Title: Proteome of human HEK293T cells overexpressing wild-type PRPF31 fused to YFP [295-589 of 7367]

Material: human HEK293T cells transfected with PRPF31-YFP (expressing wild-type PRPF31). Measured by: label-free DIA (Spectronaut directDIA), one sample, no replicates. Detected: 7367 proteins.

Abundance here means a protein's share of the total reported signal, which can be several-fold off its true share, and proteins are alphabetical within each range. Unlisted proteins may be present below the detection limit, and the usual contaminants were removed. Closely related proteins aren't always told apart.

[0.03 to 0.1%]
- ATP-binding cassette sub-family E member 1 (ABCE1)
- Acetyl-CoA acetyltransferase, mitochondrial (ACAT1)
- Acetyl-CoA acetyltransferase, cytosolic (ACAT2)
- Cytosolic acyl coenzyme A thioester hydrolase (ACOT7)
- Adenylosuccinate synthetase isozyme 2 (ADSS2)
- Apoptosis-inducing factor 1, mitochondrial (AIFM1)
- Aldo-keto reductase family 1 member B1 (AKR1B1)
- Delta-1-pyrroline-5-carboxylate synthase (ALDH18A1)
- Acidic leucine-rich nuclear phosphoprotein 32 family member E (ANP32E)
- Annexin A2 (ANXA2)
- Annexin A6 (ANXA6)
- DNA repair nuclease/redox regulator APEX1 (APEX1)
- Apoptosis inhibitor 5 (API5)
- Adenine phosphoribosyltransferase (APRT)
- ADP-ribosylation factor 4 (ARF4)
- Actin-related protein 2/3 complex subunit 4 (ARPC4)
- Asparagine synthetase [glutamine-hydrolyzing] (ASNS)
- ATPase family AAA domain-containing protein 3A (ATAD3A)
- Sodium/potassium-transporting ATPase subunit alpha-1 (ATP1A1)
- Sodium/potassium-transporting ATPase subunit alpha-3 (ATP1A3)
- Sodium/potassium-transporting ATPase subunit beta-3 (ATP1B3)
- Sarcoplasmic/endoplasmic reticulum calcium ATPase 2 (ATP2A2)
- ATP synthase F(1) complex subunit gamma, mitochondrial (ATP5F1C)
- ATP synthase F(1) complex subunit delta, mitochondrial (ATP5F1D)
- ATP synthase peripheral stalk subunit b, mitochondrial (ATP5PB)
- ATP synthase peripheral stalk subunit d, mitochondrial (ATP5PD)
- ATP synthase peripheral stalk subunit OSCP, mitochondrial (ATP5PO)
- B-cell receptor-associated protein 31 (BCAP31)
- BolA-like protein 2 (BOLA2)
- Mitotic checkpoint protein BUB3 (BUB3)
- eIF5-mimic protein 2 (BZW1)
- Complement component 1 Q subcomponent-binding protein, mitochondrial (C1QBP)
- Multifunctional protein CAD (CAD)
- Calmodulin-1 (CALM1/CALM2/CALM3)
- Calumenin (CALU)
- Cullin-associated NEDD8-dissociated protein 1 (CAND1)
- Adenylyl cyclase-associated protein 1 (CAP1)
- F-actin-capping protein subunit alpha-1 (CAPZA1)
- F-actin-capping protein subunit beta (CAPZB)
- Carbonyl reductase [NADPH] 3 (CBR3)
- Chromobox protein homolog 3 (CBX3)
- Cell cycle and apoptosis regulator protein 2 (CCAR2)
- Cyclin-T1 (CCNT1)
- Hsp90 co-chaperone Cdc37 (CDC37)
- Creatine kinase U-type, mitochondrial (CKMT1A)
- Chloride intracellular channel protein 1 (CLIC1)
- Clathrin light chain A (CLTA)
- Clathrin heavy chain 2 (CLTCL1)
- Coatomer subunit alpha (COPA)
- Coatomer subunit beta' (COPB2)
- Cytochrome c oxidase subunit 4 isoform 1, mitochondrial (COX4I1)
- Citrate synthase, mitochondrial (CS)
- Cold shock domain-containing protein E1 (CSDE1)
- CTP synthase 1 (CTPS1)
- DNA damage-binding protein 1 (DDB1)
- Dolichyl-diphosphooligosaccharide--protein glycosyltransferase 48 kDa subunit (DDOST)
- D-dopachrome decarboxylase (DDT)
- ATP-dependent RNA helicase DDX1 (DDX1)
- ATP-dependent RNA helicase DDX39A (DDX39A)
- Probable ATP-dependent RNA helicase DDX46 (DDX46)
- Probable ATP-dependent RNA helicase DDX6 (DDX6)
- ATP-dependent RNA helicase DHX15 (DHX15)
- Dihydrolipoyl dehydrogenase, mitochondrial (DLD)
- DnaJ homolog subfamily A member 1 (DNAJA1)
- DnaJ homolog subfamily C member 8 (DNAJC8)
- Deoxyuridine 5'-triphosphate nucleotidohydrolase, mitochondrial (DUT)
- Cytoplasmic dynein 1 heavy chain 1 (DYNC1H1)
- Probable rRNA-processing protein EBP2 (EBNA1BP2)
- Enoyl-CoA hydratase, mitochondrial (ECHS1)
- Endothelial differentiation-related factor 1 (EDF1)
- Eukaryotic translation initiation factor 2 subunit 1 (EIF2S1)
- Eukaryotic translation initiation factor 2 subunit 2 (EIF2S2)
- Eukaryotic translation initiation factor 2 subunit 3 (EIF2S3)
- Eukaryotic translation initiation factor 3 subunit A (EIF3A)
- Eukaryotic translation initiation factor 3 subunit C-like protein (EIF3CL/EIF3C)
- Eukaryotic translation initiation factor 3 subunit D (EIF3D)
- Eukaryotic translation initiation factor 3 subunit E (EIF3E)
- Eukaryotic translation initiation factor 3 subunit F (EIF3F)
- Eukaryotic translation initiation factor 3 subunit G (EIF3G)
- Eukaryotic translation initiation factor 3 subunit H (EIF3H)
- Eukaryotic translation initiation factor 3 subunit I (EIF3I)
- Eukaryotic translation initiation factor 3 subunit K (EIF3K)
- Eukaryotic translation initiation factor 4B (EIF4B)
- Eukaryotic translation initiation factor 4 gamma 1 (EIF4G1)
- Eukaryotic translation initiation factor 6 (EIF6)
- ELAV-like protein 1 (ELAVL1)
- Elongin-B (ELOB)
- Bifunctional glutamate/proline--tRNA ligase (EPRS1)
- Enhancer of rudimentary homolog (ERH)
- Endoplasmic reticulum resident protein 29 (ERP29)
- Eukaryotic peptide chain release factor subunit 1 (ETF1)
- Electron transfer flavoprotein subunit alpha, mitochondrial (ETFA)
- Electron transfer flavoprotein subunit beta (ETFB)
- Ezrin (EZR)
- Phenylalanine--tRNA ligase alpha subunit (FARSA)
- Phenylalanine--tRNA ligase beta subunit (FARSB)
- rRNA 2'-O-methyltransferase fibrillarin (FBL)
- Farnesyl pyrophosphate synthase (FDPS)
- Flap endonuclease 1 (FEN1)
- Peptidyl-prolyl cis-trans isomerase FKBP3 (FKBP3)
- Filamin-A (FLNA)
- Fascin (FSCN1)
- RNA-binding protein FXR2 (FXR2)
- Ras GTPase-activating protein-binding protein 1 (G3BP1)
- Neutral alpha-glucosidase AB (GANAB)
- Glutaredoxin-3 (GLRX3)
- Glutamate dehydrogenase 1, mitochondrial (GLUD1)
- GMP synthase [glutamine-hydrolyzing] (GMPS)
- Guanine nucleotide-binding protein G(I)/G(S)/G(T) subunit beta-2 (GNB2)
- Aspartate aminotransferase, cytoplasmic (GOT1)
- Eukaryotic peptide chain release factor GTP-binding subunit ERF3A (GSPT1)
- Glutathione S-transferase omega-1 (GSTO1)
- General transcription factor II-I (GTF2I)
- Factor VII-activating protease (HABP2)
- Very-long-chain (3R)-3-hydroxyacyl-CoA dehydratase 3 (HACD3)
- Trifunctional enzyme subunit alpha, mitochondrial (HADHA)
- Trifunctional enzyme subunit beta, mitochondrial (HADHB)
- Histidine--tRNA ligase, cytoplasmic (HARS1)
- Histone deacetylase 1 (HDAC1)
- Hepatoma-derived growth factor (HDGF)
- Adenosine 5'-monophosphoramidase HINT1 (HINT1)
- Heterogeneous nuclear ribonucleoprotein A0 (HNRNPA0)
- Heterogeneous nuclear ribonucleoprotein H3 (HNRNPH3)
- Heterogeneous nuclear ribonucleoprotein U-like protein 1 (HNRNPUL1)
- 3-hydroxyacyl-CoA dehydrogenase type-2 (HSD17B10)
- Hsp70-binding protein 1 (HSPBP1)
- Heat shock protein 105 kDa (HSPH1)
- Isoleucine--tRNA ligase, cytoplasmic (IARS1)
- Alpha-internexin (INA)
- Importin-4 (IPO4)
- Importin-7 (IPO7)
- Inositol-3-phosphate synthase 1 (ISYNA1)
- KH domain-containing, RNA-binding, signal transduction-associated protein 1 (KHDRBS1)
- Keratin, type I cytoskeletal 18 (KRT18)
- Keratin, type II cytoskeletal 8 (KRT8)
- Leucine--tRNA ligase, cytoplasmic (LARS1)
- Delta(14)-sterol reductase LBR (LBR)
- Lamin-B2 (LMNB2)
- Leucine-rich PPR motif-containing protein, mitochondrial (LRPPRC)
- Putative RNA-binding protein Luc7-like 2 (LUC7L2)
- Microtubule-associated protein RP/EB family member 1 (MAPRE1)
- Methionine--tRNA ligase, cytoplasmic (MARS1)
- S-adenosylmethionine synthase isoform type-2 (MAT2A)
- DNA replication licensing factor MCM2 (MCM2)
- DNA replication licensing factor MCM3 (MCM3)
- DNA replication licensing factor MCM4 (MCM4)
- DNA replication licensing factor MCM5 (MCM5)
- DNA replication licensing factor MCM6 (MCM6)
- DNA replication licensing factor MCM7 (MCM7)
- Proliferation marker protein Ki-67 (MKI67)
- mRNA turnover protein 4 homolog (MRTO4)
- Moesin (MSN)
- Myb-binding protein 1A (MYBBP1A)
- Myosin-10 (MYH10)
- Myosin-9 (MYH9)
- Myosin regulatory light chain 12B (MYL12B/MYL12A)
- Myosin light polypeptide 6 (MYL6)
- Myosin regulatory light polypeptide 9 (MYL9)
- Nucleosome assembly protein 1-like 1 (NAP1L1)
- Nucleosome assembly protein 1-like 4 (NAP1L4)
- Ubiquitin-like protein NEDD8 (NEDD8)
- 28S rRNA (cytosine(4447)-C(5))-methyltransferase (NOP2)
- Nucleolar protein 56 (NOP56)
- Puromycin-sensitive aminopeptidase (NPEPPS)
- RNA cytosine C(5)-methyltransferase NSUN2 (NSUN2)
- Obg-like ATPase 1 (OLA1)
- Polyadenylate-binding protein 4 (PABPC4)
- Polyadenylate-binding protein 2 (PABPN1)
- Platelet-activating factor acetylhydrolase IB subunit alpha1 (PAFAH1B3)
- Protein-L-isoaspartate(D-aspartate) O-methyltransferase (PCMT1)
- Pyruvate dehydrogenase E1 component subunit beta, mitochondrial (PDHB)
- Protein disulfide-isomerase A4 (PDIA4)
- Protein disulfide-isomerase A6 (PDIA6)
- Phosphoribosylformylglycinamidine synthase (PFAS)
- ATP-dependent 6-phosphofructokinase, liver type (PFKL)
- ATP-dependent 6-phosphofructokinase, platelet type (PFKP)
- Serine/threonine-protein phosphatase PGAM5, mitochondrial (PGAM5)
- Peptidyl-prolyl cis-trans isomerase NIMA-interacting 4 (PIN4)
- Amidophosphoribosyltransferase (PPAT)
- Serine/threonine-protein phosphatase PP1-alpha catalytic subunit (PPP1CA)
- Serine/threonine-protein phosphatase 2A 55 kDa regulatory subunit B alpha isoform (PPP2R2A)
- Peroxiredoxin-4 (PRDX4)
- DNA-dependent protein kinase catalytic subunit (PRKDC)
- Protein arginine N-methyltransferase 5 (PRMT5)
- Pre-mRNA-processing-splicing factor 8 (PRPF8)
- Phosphoserine aminotransferase (PSAT1)
- Proteasome subunit alpha type-1 (PSMA1)
- Proteasome subunit alpha type-2 (PSMA2)
- Proteasome subunit alpha type-3 (PSMA3)
- Proteasome subunit alpha type-4 (PSMA4)
- Proteasome subunit alpha type-5 (PSMA5)
- Proteasome subunit alpha type-6 (PSMA6)
- Proteasome subunit beta type-1 (PSMB1)
- Proteasome subunit beta type-3 (PSMB3)
- Proteasome subunit beta type-4 (PSMB4)
- Proteasome subunit beta type-7 (PSMB7)
- 26S proteasome regulatory subunit 4 (PSMC1)
- 26S proteasome regulatory subunit 6A (PSMC3)
- 26S proteasome regulatory subunit 6B (PSMC4)
- 26S proteasome regulatory subunit 8 (PSMC5)
- 26S proteasome non-ATPase regulatory subunit 11 (PSMD11)
- 26S proteasome non-ATPase regulatory subunit 12 (PSMD12)
- 26S proteasome non-ATPase regulatory subunit 3 (PSMD3)
- 26S proteasome non-ATPase regulatory subunit 8 (PSMD8)
- Proteasome activator complex subunit 3 (PSME3)
- Poly(U)-binding-splicing factor PUF60 (PUF60)
- Glutamine--tRNA ligase (QARS1)
- Ras-related protein Rab-11B (RAB11B)
- Ras-related protein Rab-35 (RAB35)
- Ras-related protein Rab-3D (RAB3D)
- Ras-related protein Rab-5A (RAB5A)
- Ras-related protein Rab-7a (RAB7A)
- Ras-related C3 botulinum toxin substrate 2 (RAC2)
- UV excision repair protein RAD23 homolog B (RAD23B)
- RNA-binding protein Raly (RALY)
- Ran GTPase-activating protein 1 (RANGAP1)
- Ras-related protein Rap-1A (RAP1A)
- Arginine--tRNA ligase, cytoplasmic (RARS1)
- Histone-binding protein RBBP4 (RBBP4)
- RNA-binding protein 14 (RBM14)
- RNA-binding protein 3 (RBM3)
- RNA-binding protein 8A (RBM8A)
- RNA-binding motif protein, X chromosome (RBMX)
- Regulator of chromosome condensation (RCC1)
- ATP-dependent DNA helicase Q1 (RECQL)
- Rho-related GTP-binding protein RhoC (RHOC)
- RNA ligase 1 (RLIG1)
- Ribonuclease inhibitor (RNH1)
- RNA-binding protein with serine-rich domain 1 (RNPS1)
- Large ribosomal subunit protein uL13 (RPL13A)
- Large ribosomal subunit protein eL19 (RPL19)
- Large ribosomal subunit protein uL29 (RPL35)
- Large ribosomal subunit protein eL42 (RPL36A)
- Dolichyl-diphosphooligosaccharide--protein glycosyltransferase subunit 1 (RPN1)
- Dolichyl-diphosphooligosaccharide--protein glycosyltransferase subunit 2 (RPN2)
- Small ribosomal subunit protein eS27 (RPS27)
- Ribosomal protein eS27-like (RPS27L)
- Small ribosomal subunit protein eS7 (RPS7)
- Ribonucleoside-diphosphate reductase large subunit (RRM1)
- Ribosomal RNA processing protein 1 homolog B (RRP1B)
- Ribosomal L1 domain-containing protein 1 (RSL1D1)
- RNA-splicing ligase RtcB homolog (RTCB)
- RuvB-like 1 (RUVBL1)
- SUMO-activating enzyme subunit 1 (SAE1)
- Scaffold attachment factor B2 (SAFB2)
- SAP domain-containing ribonucleoprotein (SARNP)
- Serine--tRNA ligase, cytoplasmic (SARS1)
- Succinate dehydrogenase [ubiquinone] flavoprotein subunit, mitochondrial (SDHA)
- Splicing factor 3A subunit 1 (SF3A1)
- Splicing factor 3A subunit 3 (SF3A3)
- Splicing factor 3B subunit 1 (SF3B1)
- Splicing factor 3B subunit 2 (SF3B2)
- Splicing factor 3B subunit 3 (SF3B3)
- Sideroflexin-1 (SFXN1)
- S-phase kinase-associated protein 1 (SKP1)
- Staphylococcal nuclease domain-containing protein 1 (SND1)
- U5 small nuclear ribonucleoprotein 200 kDa helicase (SNRNP200)
- U2 small nuclear ribonucleoprotein A' (SNRPA1)
- Small nuclear ribonucleoprotein Sm D1 (SNRPD1)
- Serine/arginine repetitive matrix protein 2 (SRRM2)
- Serrate RNA effector molecule homolog (SRRT)
- Serine/arginine-rich splicing factor 9 (SRSF9)
- Translocon-associated protein subunit delta (SSR4)
- FACT complex subunit SSRP1 (SSRP1)
- Hsc70-interacting protein (ST13)
- FACT complex subunit SPT16 (SUPT16H)
- Nesprin-1 (SYNE1)
- Transaldolase (TALDO1)
- Tubulin-folding cofactor B (TBCB)
- Treacle protein (TCOF1)
- Transcription factor A, mitochondrial (TFAM)
- Thioredoxin-related transmembrane protein 1 (TMX1)
- Transportin-1 (TNPO1)
- Mitochondrial import receptor subunit TOM40 homolog (TOMM40)
- DNA topoisomerase 1 (TOP1)
- DNA topoisomerase 2-alpha (TOP2A)
- Tropomyosin beta chain (TPM2)
- Heat shock protein 75 kDa, mitochondrial (TRAP1)
- Translin (TSN)
- Tubulin alpha-1C chain (TUBA1C)
- Tubulin beta-2A chain (TUBB2A)
- Splicing factor U2AF 35 kDa subunit (U2AF1)
- SUMO-activating enzyme subunit 2 (UBA2)
- Ubiquitin-conjugating enzyme E2 D2 (UBE2D2)
- NEDD8-conjugating enzyme Ubc12 (UBE2M)
- Cytochrome b-c1 complex subunit Rieske, mitochondrial (UQCRFS1)
- Ubiquitin carboxyl-terminal hydrolase 14 (USP14)
- Ubiquitin carboxyl-terminal hydrolase 5 (USP5)
- Valine--tRNA ligase (VARS1)
- Vinculin (VCL)
- Exportin-1 (XPO1)
- Tyrosine--tRNA ligase, cytoplasmic (YARS1)
- Tyrosine-protein kinase Yes (YES1)
- 14-3-3 protein gamma (YWHAG)
- 14-3-3 protein eta (YWHAH)